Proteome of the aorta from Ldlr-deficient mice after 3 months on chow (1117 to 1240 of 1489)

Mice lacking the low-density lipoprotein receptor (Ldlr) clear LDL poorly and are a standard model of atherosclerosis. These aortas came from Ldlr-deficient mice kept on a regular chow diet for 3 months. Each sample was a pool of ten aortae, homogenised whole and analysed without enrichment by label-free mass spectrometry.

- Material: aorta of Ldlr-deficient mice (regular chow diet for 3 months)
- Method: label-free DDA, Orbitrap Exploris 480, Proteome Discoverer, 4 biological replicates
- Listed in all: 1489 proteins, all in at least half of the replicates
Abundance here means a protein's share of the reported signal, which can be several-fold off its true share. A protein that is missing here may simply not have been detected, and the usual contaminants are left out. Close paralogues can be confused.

rank,gene name,protein,abundance (ppm),found in
1117,Snap23,Synaptosomal-associated protein 23,9,4/4
1118,Stk24,Serine/threonine-protein kinase 24,9,4/4
1119,Crip1,Cysteine-rich protein 1,8.9,3/4
1120,Rps21,Small ribosomal subunit protein eS21,8.9,4/4
1121,Myadm,Myeloid-associated differentiation marker,8.9,4/4
1122,Trip10,Cdc42-interacting protein 4,8.8,4/4
1123,Cope,Coatomer subunit epsilon,8.8,4/4
1124,Nras,GTPase NRas,8.7,4/4
1125,Eif4e,Eukaryotic translation initiation factor 4E,8.7,4/4
1126,Rock2,Rho-associated protein kinase 2,8.7,4/4
1127,Itih3,Inter-alpha-trypsin inhibitor heavy chain H3,8.6,4/4
1128,Cfhr4,Complement factor H-related 4,8.6,4/4
1129,RTRAF,"RNA transcription, translation and transport factor protein",8.5,4/4
1130,Tars1,"Threonine--tRNA ligase 1, cytoplasmic",8.5,4/4
1131,Ewsr1,RNA-binding protein EWS,8.5,4/4
1132,Vars1,Valine--tRNA ligase,8.5,4/4
1133,Eif3a,Eukaryotic translation initiation factor 3 subunit A,8.4,4/4
1134,Chmp4b,Charged multivesicular body protein 4b,8.3,4/4
1135,Rida,2-iminobutanoate/2-iminopropanoate deaminase,8.3,4/4
1136,Lnpep,Leucyl-cystinyl aminopeptidase,8.3,4/4
1137,Psmd4,26S proteasome non-ATPase regulatory subunit 4,8.3,4/4
1138,Mecr,"Enoyl-[acyl-carrier-protein] reductase, mitochondrial",8.2,4/4
1139,Arl6ip5,PRA1 family protein 3,8.2,4/4
1140,Gm10320,Predicted pseudogene 10320,8.1,4/4
1141,Bag3,BAG family molecular chaperone regulator 3,8.1,4/4
1142,Ugdh,UDP-glucose 6-dehydrogenase,8,4/4
1143,Dpp3,Dipeptidyl peptidase 3,8,4/4
1144,Cfi,Complement factor I,8,4/4
1145,Cyrib,CYFIP-related Rac1 interactor B,7.9,4/4
1146,Naxd,ATP-dependent (S)-NAD(P)H-hydrate dehydratase,7.8,4/4
1147,Add1,Alpha-adducin,7.8,3/4
1148,Pin1,Peptidyl-prolyl cis-trans isomerase NIMA-interacting 1,7.7,4/4
1149,Gspt1,Eukaryotic peptide chain release factor GTP-binding subunit ERF3A,7.7,4/4
1150,Ndufa7,NADH dehydrogenase [ubiquinone] 1 alpha subcomplex subunit 7,7.7,4/4
1151,Pgrmc2,Membrane-associated progesterone receptor component 2,7.7,4/4
1152,Lipe,Hormone-sensitive lipase,7.6,4/4
1153,Tsn,Translin,7.6,4/4
1154,Vps4b,Vacuolar protein sorting-associated protein 4B,7.6,4/4
1155,Asah1,Acid ceramidase,7.5,4/4
1156,Twf2,Twinfilin-2,7.5,4/4
1157,Serpinb9,Leukocyte elastase inhibitor,7.5,4/4
1158,Tra2b,Transformer-2 protein homolog beta,7.5,4/4
1159,Psmc1,26S proteasome regulatory subunit 4,7.4,4/4
1160,Igkv1-117,Immunoglobulin kappa variable 1-117,7.4,4/4
1161,Lsp1,Lymphocyte-specific protein 1,7.4,4/4
1162,Ighv1-82,Immunoglobulin heavy variable 1-82,7.4,4/4
1163,Cotl1,Coactosin-like protein,7.3,4/4
1164,Rer1,Protein RER1,7.2,4/4
1165,Gars1,Glycine--tRNA ligase,7.2,4/4
1166,Akr1b10,"Aldo-keto reductase family 1, member B10 (aldose reductase)",7.2,4/4
1167,Abat,"4-aminobutyrate aminotransferase, mitochondrial",7.2,4/4
1168,Spcs2,Signal peptidase complex subunit 2,7.2,4/4
1169,Qsox1,Sulfhydryl oxidase 1,7.1,4/4
1170,Plek,Pleckstrin,7.1,4/4
1171,Trap1,"Heat shock protein 75 kDa, mitochondrial",7.1,4/4
1172,Psmd9,26S proteasome non-ATPase regulatory subunit 9,7.1,4/4
1173,Gclm,Glutamate--cysteine ligase regulatory subunit,7.1,4/4
1174,Ndufb10,NADH dehydrogenase [ubiquinone] 1 beta subcomplex subunit 10,7,4/4
1175,Plin3,Perilipin-3,7,4/4
1176,Psmd13,26S proteasome non-ATPase regulatory subunit 13,6.9,4/4
1177,Add3,Gamma-adducin,6.9,4/4
1178,Semg1,Seminal vesicle secretory protein 2,6.9,4/4
1179,Snx9,Sorting nexin-9,6.9,4/4
1180,Mical1,[F-actin]-monooxygenase MICAL1,6.9,4/4
1181,Tfg,TFG protein,6.8,4/4
1182,Rps12,Small ribosomal subunit protein eS12,6.8,4/4
1183,Nme1,Nucleoside diphosphate kinase A,6.8,3/4
1184,Cds2,Phosphatidate cytidylyltransferase 2,6.8,4/4
1185,Flii,Protein flightless-1 homolog,6.8,4/4
1186,Nsfl1c,NSFL1 cofactor p47,6.7,4/4
1187,Pbxip1,Pre-B-cell leukemia transcription factor-interacting protein 1,6.7,4/4
1188,Tpd52l2,Tumor protein D54,6.7,4/4
1189,Ppic,Peptidyl-prolyl cis-trans isomerase C,6.7,4/4
1190,Adrm1,Proteasomal ubiquitin receptor ADRM1,6.6,4/4
1191,Xirp1,Xin actin-binding repeat-containing protein 1,6.6,4/4
1192,Rap2c,Ras-related protein Rap-2c,6.5,4/4
1193,Nsf,Vesicle-fusing ATPase,6.5,4/4
1194,Sord,Sorbitol dehydrogenase,6.5,4/4
1195,Fhl3,Four and a half LIM domains protein 3,6.5,4/4
1196,F3,Tissue factor,6.4,4/4
1197,Eif3b,Eukaryotic translation initiation factor 3 subunit B,6.4,4/4
1198,Dnaja2,DnaJ homolog subfamily A member 2,6.4,4/4
1199,Wars1,"Tryptophan--tRNA ligase, cytoplasmic",6.4,4/4
1200,Clybl,"Citramalyl-CoA lyase, mitochondrial",6.3,4/4
1201,Serpinb6b,NK13,6.3,4/4
1202,Lamtor3,Ragulator complex protein LAMTOR3,6.3,4/4
1203,Epb41,Protein 4.1,6.3,3/4
1204,Magohb,Protein mago nashi homolog 2,6.2,4/4
1205,Sqor,"Sulfide:quinone oxidoreductase, mitochondrial",6.2,4/4
1206,Apool,MICOS complex subunit Mic27,6.2,4/4
1207,Nebl,LIM zinc-binding domain-containing Nebulette,6.1,4/4
1208,Ide,Insulin-degrading enzyme,6,4/4
1209,Purb,Transcriptional regulator protein Pur-beta,6,4/4
1210,Ybx1,Y-box-binding protein 1,6,4/4
1211,Naca,"Nascent polypeptide-associated complex subunit alpha, muscle-specific form",5.9,4/4
1212,Atp6v1e1,V-type proton ATPase subunit E 1,5.9,3/4
1213,Cryl1,Lambda-crystallin homolog,5.9,4/4
1214,Adcy5,Adenylate cyclase type 5,5.9,4/4
1215,Napa,Alpha-soluble NSF attachment protein,5.9,4/4
1216,Arl8b,ADP-ribosylation factor-like protein 8B,5.8,4/4
1217,Psmd12,26S proteasome non-ATPase regulatory subunit 12,5.8,4/4
1218,Isg15,Ubiquitin-like protein ISG15,5.8,4/4
1219,Jph2,Junctophilin-2,5.8,4/4
1220,Dbnl,Drebrin-like protein,5.8,4/4
1221,Ndufb9,NADH dehydrogenase [ubiquinone] 1 beta subcomplex subunit 9,5.8,4/4
1222,Prkar2b,cAMP-dependent protein kinase type II-beta regulatory subunit,5.8,4/4
1223,Emc8,ER membrane protein complex subunit 8,5.7,3/4
1224,C8g,Complement component C8 gamma chain,5.7,4/4
1225,Cops2,COP9 signalosome complex subunit 2,5.7,4/4
1226,Cd9,CD9 antigen,5.6,3/4
1227,Uap1l1,UDP-N-acetylhexosamine pyrophosphorylase-like protein 1,5.6,4/4
1228,Ltbp2,Latent-transforming growth factor beta-binding protein 2,5.6,3/4
1229,Tomm34,Mitochondrial import receptor subunit TOM34,5.6,4/4
1230,Hexb,Beta-hexosaminidase subunit beta,5.6,4/4
1231,P01723,Ig lambda-1 chain V region,5.6,4/4
1232,Cpt1b,"Carnitine O-palmitoyltransferase 1, muscle isoform",5.6,4/4
1233,Plscr3,Phospholipid scramblase 3,5.5,4/4
1234,Palm,Paralemmin-1,5.5,4/4
1235,Plekho2,Pleckstrin homology domain-containing family O member 2,5.5,4/4
1236,Nudcd1,NudC domain-containing protein 1,5.4,3/4
1237,Cd5l,CD5 antigen-like,5.4,4/4
1238,Srm,Spermidine synthase,5.3,4/4
1239,Tubb4a,Tubulin beta-4A chain,5.3,4/4
1240,Dguok,"Deoxyguanosine kinase, mitochondrial",5.3,4/4